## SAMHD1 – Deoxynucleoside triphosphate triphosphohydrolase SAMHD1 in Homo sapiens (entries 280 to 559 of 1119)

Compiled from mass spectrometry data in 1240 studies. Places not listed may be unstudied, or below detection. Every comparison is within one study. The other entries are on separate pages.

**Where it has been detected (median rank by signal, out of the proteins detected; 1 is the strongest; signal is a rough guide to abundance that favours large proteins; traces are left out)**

brain; rank 1100 of 5100 (3 studies, 860 to 1200)
sputum; rank 700 of 2200 (2 studies, 530 to 870)
HEK293 Flp-In cells; rank 1400 of 8400 (1 study)
lymph node; rank 680 of 2000 (1 study)
MRC-5 cells (Homo sapiens with Simian adenovirus Y25 with Severe acute respiratory syndrome coronavirus 2); rank 1200 of 5900 (1 study)
N/TERT keratinocytes; rank 1000 of 4700 (1 study)
OCI-AML2 cells; rank 1100 of 5200 (2 studies, 400 to 1800)
KM12L4a cells; rank 1200 of 5600 (1 study)
abdominal aorta; rank 380 of 600 (1 study)
MDA-MB-231 cells; rank 1100 of 4700 (34 studies, middle half 850 to 1400)
endothelial cells; rank 1000 of 4300 (1 study)
aortic valve; rank 970 of 3800 (1 study)
skin fibroblasts; rank 1000 of 4100 (5 studies, 860 to 6300)
bile duct; rank 820 of 2800 (2 studies, 320 to 1300)
liver; rank 1100 of 4700 (19 studies, middle half 570 to 1200)
pancreatic stellate cells; rank 1000 of 4200 (1 study)
HL-60 cells; rank 980 of 3800 (3 studies, 590 to 1000)
KBM-7 cells; rank 1400 of 7500 (1 study)
HEK293T cells (Homo sapiens with Severe acute respiratory syndrome coronavirus 2); rank 1200 of 5200 (1 study)
differentiated neurons; rank 910 of 3200 (1 study)
PLB-985 cells; rank 1200 of 5900 (1 study)
BLM cells; rank 1400 of 7700 (1 study)
lymphoma cell lines; rank 1600 of 9100 (1 study)
Calu-3 cells; rank 1400 of 7400 (2 studies, 1200 to 1700)
UPMM2 cells; rank 900 of 3000 (1 study)
nasal secretions; rank 620 of 1400 (1 study)
thrombus; rank 800 of 2300 (1 study)
intervertebral disc; rank 620 of 1400 (1 study)
OMM2.3 cells; rank 960 of 3300 (1 study)
cortical plate; rank 850 of 2600 (1 study)
NB1 cells; rank 1500 of 8300 (2 studies, 1300 to 1800)
low-density neutrophils; rank 960 of 3200 (1 study)
melanoma tumor; rank 880 of 2700 (1 study)
outer annulus fibrosus; rank 660 of 1500 (1 study)
stem cell-derived cerebral organoids; rank 1300 of 5600 (1 study)
fibroblasts; rank 1500 of 7300 (3 studies, 870 to 1800)
dentate gyrus; rank 1200 of 4900 (1 study)
D283 Med cells; rank 1700 of 9600 (1 study)
midbrain organoids; rank 1400 of 6300 (1 study)
OPM-2 cells; rank 1500 of 8100 (1 study)
BT-549 cells; rank 1300 of 5900 (4 studies, 470 to 1800)
MOLM-13 cells; rank 1500 of 7600 (2 studies, 820 to 2200)
meibomian gland carcinoma cells; rank 1100 of 3800 (1 study)
iPSC-derived retinal pigment epithelium; rank 1500 of 7600 (1 study)
intestine; rank 850 of 2400 (2 studies, 280 to 1400)
293T cells; rank 1300 of 5400 (2 studies, 820 to 1700)
HUVEC; rank 1400 of 6300 (6 studies, 200 to 2800)
OMM2.5 cells; rank 1000 of 3400 (1 study)
muscle-tendon tissue; rank 960 of 3000 (1 study)
H1792 cells; rank 950 of 2900 (1 study)
femoral artery; rank 1100 of 3600 (1 study)
IGROV1 cells; rank 1300 of 5200 (1 study)
HepG2 cells; rank 1400 of 6000 (20 studies, middle half 840 to 1700)
Ewing sarcoma xenograft tumors (Homo sapiens with Mus musculus); rank 1300 of 5600 (1 study)
C-28/I2 cells; rank 1100 of 3800 (1 study)
prostate cancer cells; rank 1500 of 7100 (3 studies, 1100 to 4500)
WPMY-1 cells; rank 1000 of 3100 (1 study)
BEAS-2B cells; rank 1300 of 5100 (2 studies, 880 to 1700)
HEK293T cells; rank 1300 of 5400 (43 studies, middle half 1200 to 1700)
esophageal epithelium; rank 900 of 2500 (1 study)
blood; rank 1100 of 3400 (1 study)
B-ALL cells; rank 770 of 1800 (1 study)
KM12SM cells; rank 1500 of 6700 (1 study)
Hs 578T cells; rank 1300 of 5500 (1 study)
SCC13 cells; rank 1200 of 4400 (1 study)
HaCaT cells (Homo sapiens with Human alphaherpesvirus 1); rank 1400 of 5800 (1 study)
RKO cells; rank 1300 of 5200 (9 studies, middle half 1100 to 1500)
HFFF2 cells; rank 1500 of 6700 (1 study)
cytotrophoblast progenitor cells; rank 990 of 2900 (1 study)
duodenum; rank 670 of 1300 (2 studies, 540 to 800)
HMy2.C1R cells; rank 1600 of 7700 (1 study)
ECRF24 cells; rank 1100 of 3300 (1 study)
iPSC-derived astrocytes (Homo sapiens with JC polyomavirus); rank 1600 of 7600 (1 study)
U251 cells; rank 1400 of 5400 (3 studies, 1200 to 2200)
QBI-293 cells; rank 1600 of 7000 (1 study)
differentiated neural progenitor cells; rank 1400 of 5900 (1 study)
Ramos cells; rank 1300 of 4500 (5 studies, 910 to 1900)
HFFF-TERT fibroblasts; rank 1600 of 6900 (2 studies, 1400 to 1800)
tear fluid; rank 1000 of 3000 (5 studies, 360 to 1700)
mammary gland; rank 590 of 950 (1 study)
SUIT-2 cells; rank 920 of 2300 (2 studies, 890 to 940)
SKOV3-IP1 cells; rank 1500 of 6300 (1 study)
surgical drain fluid; rank 790 of 1700 (1 study)
glomeruli; rank 1200 of 3800 (2 studies, 710 to 1700)
T-REx-293 cells; rank 1600 of 7100 (2 studies, 1500 to 1700)
SEM cells; rank 1700 of 8100 (1 study)
endothelial colony forming cells; rank 1800 of 8300 (1 study)
glioblastoma; rank 1100 of 3400 (8 studies, middle half 850 to 1500)
AGS cells; rank 1400 of 5300 (3 studies, 490 to 1800)
thyroid; rank 860 of 1900 (3 studies, 780 to 930)
OV81.2 cells; rank 1700 of 7200 (1 study)
gingival crevicular fluid (Homo sapiens with microbial community); rank 980 of 2500 (1 study)
liver spheroids; rank 1500 of 5900 (1 study)
keratinocytes; rank 1300 of 4200 (3 studies, 1200 to 2600)
luminal progenitor cells; rank 1500 of 5800 (1 study)
293T cells (Homo sapiens with Severe acute respiratory syndrome coronavirus 2); rank 1700 of 7600 (1 study)
intracellular in epithelial cells (Pseudomonas aeruginosa with Homo sapiens); rank 1300 of 4200 (1 study)
iPSC-derived dopaminergic neurons; rank 1900 of 8800 (1 study)
HEK293 cells; rank 1500 of 6000 (47 studies, middle half 1200 to 1900)
pancreatic cancer cells; rank 1600 of 6300 (3 studies, 1500 to 2300)
SUM159PT cells; rank 1500 of 5600 (5 studies, 1300 to 2200)
KYSE-270 cells; rank 1800 of 8300 (1 study)
enteroids; rank 1600 of 6300 (1 study)
temporal artery; rank 1300 of 4200 (1 study)
drain fluid; rank 780 of 1500 (1 study)
HAP1 cells; rank 1700 of 7100 (11 studies, middle half 980 to 2400)
transplanted colon organoids; rank 1400 of 4700 (1 study)
HLE-B3 cells; rank 1400 of 4600 (1 study)
interventricular septum; rank 1500 of 5400 (1 study)
induced pluripotent stem cells; rank 1700 of 7300 (17 studies, middle half 1100 to 2200)
HFF-1 cells; rank 1500 of 5400 (3 studies, 490 to 2900)
ARPE-19 cells; rank 1700 of 6600 (2 studies, 1300 to 2000)
T24 cells; rank 1600 of 5700 (3 studies, 830 to 1600)
SW620 cells; rank 1700 of 6700 (4 studies, 1500 to 2600)
skeletal muscle myotubes; rank 1200 of 3400 (2 studies, 330 to 2100)
HaCaT cells; rank 1700 of 7100 (4 studies, 1500 to 3500)
NCI-H2030 cells; rank 1600 of 5600 (2 studies, 1500 to 1600)
HMC3 cells; rank 1900 of 8100 (2 studies, 1100 to 2600)
iPSC-derived neural cells; rank 1900 of 8300 (1 study)
gingiva; rank 790 of 1400 (1 study)
HFFF-TERT fibroblasts (Homo sapiens with Vaccinia virus); rank 1700 of 6900 (2 studies, 1500 to 2000)
brain microvascular endothelial cells; rank 1500 of 4900 (5 studies, 1200 to 1900)
skeletal muscle fibers; rank 1000 of 2400 (2 studies, 970 to 1100)
KURAMOCHI cells; rank 1500 of 5100 (1 study)
rectal cancer; rank 1300 of 4000 (1 study)
A549 cells (Homo sapiens with Influenza B virus); rank 1500 of 5300 (1 study)
ovary; rank 1300 of 3600 (2 studies, 980 to 1500)
prostate; rank 1400 of 4700 (2 studies, 750 to 2100)
MUTZ-3 cells; rank 1400 of 4200 (1 study)
MelJuSo cells; rank 1700 of 6700 (1 study)
NT2-D1 cells; rank 1500 of 4800 (1 study)
MDA-MB-435 cells; rank 960 of 2000 (1 study)
TT cells; rank 1900 of 8100 (1 study)
ocular surface; rank 850 of 1600 (1 study)
LM3 cells; rank 1600 of 5300 (1 study)
Huh7 cells (Homo sapiens with Severe acute respiratory syndrome coronavirus 2); rank 1600 of 5900 (2 studies, 770 to 2500)
fibroblasts (Homo sapiens with Murine respirovirus); rank 1800 of 7300 (1 study)
HFFF-TERT fibroblasts (Homo sapiens with human cytomegalovirus); rank 1600 of 5800 (1 study)
KM12C cells; rank 1800 of 6800 (1 study)
dental pulp stem cells; rank 1400 of 4400 (1 study)
trophoblast stem cells; rank 1600 of 5200 (2 studies, 1100 to 2000)
SW1463 cells; rank 2000 of 8600 (1 study)
pheochromocytoma cells; rank 1300 of 3600 (1 study)
RD cells; rank 1900 of 7700 (2 studies, 1800 to 2100)
PSN1 cells; rank 2100 of 8900 (1 study)
VCaP cells; rank 1700 of 6300 (2 studies, 880 to 2600)
HEK293A cells; rank 1500 of 4400 (1 study)
T47D cells; rank 1400 of 4300 (8 studies, middle half 1200 to 1700)
blood neutrophils; rank 1400 of 4000 (7 studies, 930 to 2100)
valve interstitial cells; rank 1900 of 7600 (1 study)
22Rv1 cells; rank 1700 of 6000 (5 studies, 1300 to 2400)
WI-38 cells; rank 1100 of 2500 (1 study)
OECM-1 cells; rank 1800 of 6700 (1 study)
pancreatic islets; rank 1500 of 4700 (3 studies, 810 to 1600)
MRC-5 cells; rank 1500 of 4700 (2 studies, 1000 to 2000)
iPSC-derived endothelial cells; rank 1800 of 6700 (1 study)
OCI-AML5 cells; rank 1700 of 5900 (1 study)
AC16 cells; rank 1800 of 6500 (2 studies, 1700 to 1900)
HFE cells; rank 930 of 1700 (1 study)
MIA PaCa-2 cells; rank 1800 of 6100 (8 studies, middle half 1400 to 2200)
H292 cells; rank 930 of 1700 (1 study)
olfactory bulb; rank 1300 of 3000 (2 studies, 1100 to 1500)
U2OS cells; rank 1800 of 5900 (16 studies, middle half 1400 to 2200)
MDA-MB-468 cells; rank 1800 of 6200 (4 studies, 760 to 3500)
SW480 and SW620 cells; rank 1400 of 3700 (1 study)
iPSC-derived cardioids; rank 1600 of 4600 (1 study)
umbilical vein endothelial cells; rank 1800 of 5900 (3 studies, 900 to 2100)
retinal pigment epithelium; rank 2000 of 7100 (1 study)
Merkel cell carcinoma xenograft tumor (Homo sapiens with Mus musculus); rank 2400 of 11000 (1 study)
colon goblet cells; rank 1900 of 6800 (1 study)
NT2 cells; rank 1800 of 6100 (2 studies, 1100 to 2600)
cerebral organoids; rank 1900 of 6500 (6 studies, 1700 to 3900)
seminal vesicle; rank 1000 of 1800 (1 study)
A549 cells (Homo sapiens with Influenza A virus); rank 2000 of 7100 (4 studies, 1200 to 3100)
dermal fibroblasts; rank 1800 of 5700 (8 studies, middle half 1400 to 2600)
osteoblasts; rank 2000 of 7100 (1 study)
embryonic stem cells; rank 2000 of 7100 (6 studies, 700 to 2300)
H226 cells; rank 1300 of 3100 (1 study)
choroid plexus organoids; rank 1900 of 6300 (1 study)
blastocyst; rank 1800 of 5800 (1 study)
decidua; rank 1000 of 1900 (1 study)
colon organoids; rank 1800 of 5400 (2 studies, 1500 to 2000)
lymph node perfusate; rank 920 of 1500 (1 study)
neuroepithelial stem cells; rank 1400 of 3200 (1 study)
Caco-2 cells; rank 1700 of 5200 (5 studies, 730 to 3500)
OE33 cells; rank 1600 of 4600 (2 studies, 1500 to 1800)
HT-29 cells; rank 2100 of 7500 (5 studies, 1600 to 3500)
kidney cortex; rank 1400 of 3100 (3 studies, 260 to 2100)
high-grade glioma; rank 1400 of 3500 (2 studies, 1300 to 1500)
Huh1 cells; rank 1900 of 5900 (2 studies, 1400 to 2300)
HMEC-1 cells; rank 1400 of 3300 (1 study)
A549-ACE2 cells; rank 1800 of 5700 (2 studies, 1500 to 2200)
intestinal epithelial cell monolayers; rank 1800 of 5500 (1 study)
neurons; rank 1900 of 5800 (1 study)
hTERT RPE-1 cells; rank 2200 of 7800 (2 studies, 1400 to 3000)
jejunal enterocytes; rank 1900 of 6200 (1 study)
MCF-7 cells; rank 2000 of 6500 (18 studies, middle half 1600 to 2200)
HK-2 cells; rank 1700 of 4600 (2 studies, 990 to 2400)
glomerulus; rank 1100 of 1800 (4 studies, 900 to 1300)
A1847 cells; rank 1600 of 4400 (1 study)
Caco-2 cells (Homo sapiens with Severe acute respiratory syndrome coronavirus 2); rank 1800 of 5100 (4 studies, 520 to 2300)
SK-N-BE(2) cells; rank 2000 of 6600 (2 studies, 1400 to 2700)
gastric cancer cell lines; rank 2200 of 7500 (1 study)
uterine fluid; rank 1200 of 2400 (1 study)
A431 cells; rank 2000 of 6200 (4 studies, 900 to 3400)
anus; rank 1300 of 2600 (1 study)
UPMD2 cells; rank 1400 of 3200 (1 study)
SK-N-SH cells (Homo sapiens with Japanese encephalitis virus); rank 1400 of 3200 (1 study)
HCT116 cells; rank 1900 of 5700 (28 studies, middle half 1700 to 2300)
JHOC-5 cells; rank 2100 of 6900 (2 studies, 1500 to 2700)
white matter; rank 1800 of 5200 (2 studies, 1600 to 2100)
A375R cells; rank 1900 of 5600 (1 study)
kidney endothelial cells; rank 2300 of 8500 (1 study)
Huh7 xenograft tumor (Homo sapiens with Mus musculus); rank 1700 of 4400 (1 study)
diffuse intrinsic pontine glioma cells; rank 1300 of 2600 (1 study)
C1R cells; rank 1200 of 2200 (1 study)
skeletal muscle; rank 1500 of 3700 (6 studies, 980 to 2600)
trophectoderm stem cells; rank 1400 of 3000 (1 study)
gingival fibroblasts (Homo sapiens with Human alphaherpesvirus 1); rank 1800 of 5200 (1 study)
osteosarcoma cells; rank 2200 of 7100 (1 study)
bone marrow stromal stem cells; rank 1600 of 3700 (1 study)
DLD-1 cells; rank 1700 of 4200 (8 studies, middle half 1100 to 2500)
C3A cells; rank 1500 of 3400 (1 study)
Hep3B2.1-7 cells; rank 2100 of 6600 (1 study)
cultured breast cell line; rank 2200 of 6900 (1 study)
left ventricle; rank 1800 of 5000 (5 studies, 1300 to 2100)
NALM-6 cells; rank 2400 of 8100 (1 study)
RPTEC/TERT1 cells; rank 1500 of 3300 (2 studies)
lentoid bodies; rank 2400 of 8700 (1 study)
CA1 region of hippocampus; rank 1900 of 5300 (1 study)
H441 cells; rank 2300 of 7700 (2 studies, 2000 to 2600)
BT40 cells; rank 1800 of 4600 (1 study)
mesenchymal stem cells; rank 2100 of 6300 (3 studies, 980 to 2300)
colorectal cancer organoids; rank 2100 of 6300 (2 studies, 1600 to 2600)
hepatic stellate cells; rank 2100 of 6400 (1 study)
neutrophils; rank 1500 of 3000 (4 studies, 1200 to 1800)
A2780 cells; rank 2100 of 6100 (4 studies, 1100 to 2700)
HFFF2 cells (Homo sapiens with Human betaherpesvirus 5); rank 2200 of 6800 (1 study)
ovarian clear cell carcinoma cells; rank 2100 of 6100 (1 study)
iPSC-derived neurons; rank 2200 of 6900 (5 studies, 2100 to 4300)
BT12 cells; rank 1300 of 2400 (1 study)
brain endothelial cells; rank 2500 of 8500 (1 study)
entorhinal cortex; rank 1900 of 4800 (1 study)
hTERT-BJ-5ta fibroblasts; rank 1300 of 2300 (1 study)
prefrontal cortex; rank 2500 of 8500 (1 study)
Patu-T cells; rank 1400 of 2800 (1 study)
iPSC-derived astrocytes; rank 2200 of 6800 (4 studies, 920 to 2900)
double-positive cells; rank 2100 of 5800 (1 study)
cortical organoids; rank 1900 of 4900 (4 studies, 910 to 2600)
HepaRG cells; rank 1300 of 2200 (1 study)
triple-negative breast cancer cells; rank 1300 of 2300 (1 study)
left ventricle myocardium; rank 1400 of 2700 (2 studies, 1200 to 1600)
A549 cells (Homo sapiens with Severe acute respiratory syndrome coronavirus 2); rank 2100 of 6000 (2 studies, 1400 to 2800)
Tig120 fibroblasts; rank 1600 of 3500 (1 study)
PC-3 and PC-3M cells; rank 1400 of 2600 (1 study)
RPE1 cells; rank 1900 of 4600 (3 studies, 1800 to 2000)
NCI-H660 cells; rank 2700 of 9500 (1 study)
mammary epithelial and breast cancer cell lines; rank 1800 of 4300 (1 study)
lung endothelial cells; rank 2600 of 8500 (1 study)
placenta; rank 1400 of 2500 (1 study)
HCC1937 cells; rank 1800 of 4100 (1 study)
brainstem organoids; rank 1600 of 3000 (1 study)
N/TERT-1 keratinocytes; rank 2300 of 6900 (1 study)
SK-HEP-1 cells; rank 1700 of 3600 (1 study)
induced hepatocytes; rank 2200 of 5900 (1 study)
stem cell-derived cardiomyocyte aggregates; rank 1800 of 4000 (1 study)
SH-SY5Y cells; rank 2500 of 7500 (11 studies, middle half 2200 to 3200)
foreskin fibroblasts; rank 2000 of 5100 (2 studies, 770 to 3300)
SW48 cells; rank 1700 of 3400 (1 study)
A549-ACE2 cells (Homo sapiens with Severe acute respiratory syndrome coronavirus 2); rank 2100 of 5200 (3 studies, 1500 to 3200)
NCH82 cells; rank 1500 of 2600 (1 study)
ventricular zone; rank 1500 of 2600 (1 study)
SCaBER cells; rank 2100 of 5400 (1 study)
type 1 skeletal muscle fibers; rank 1300 of 1900 (1 study)
LS174T cells; rank 2000 of 4700 (2 studies, 1800 to 2300)
AMO-1 cells; rank 2100 of 5300 (1 study)
myocardium; rank 1600 of 2800 (1 study)
2-cell embryo; rank 2300 of 6100 (1 study)
brainstem; rank 1900 of 4000 (1 study)
BT-20 cells; rank 2700 of 8100 (1 study)